## VIT_13s0064g01450 – Thioredoxin-like protein Clot, Vitis vinifera

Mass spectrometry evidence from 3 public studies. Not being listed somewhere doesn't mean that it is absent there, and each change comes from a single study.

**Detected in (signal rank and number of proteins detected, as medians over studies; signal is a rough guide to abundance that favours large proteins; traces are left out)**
berry skin (Vitis vinifera with Vitis labrusca) | rank 450 of 820 (1 study)
leaf petiole | rank 1100 of 3900 (1 study)
berry skin (Vitis vinifera with Vitis berlandieri with Vitis riparia) | rank 560 of 1000 (1 study)
leaf petiole (Vitis vinifera with Grapevine red blotch virus) | rank 1200 of 4000 (1 study)

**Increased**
post-veraison vs veraison, in berry mesocarp of Niagara Rosada grapevine: 1.5× (n=3)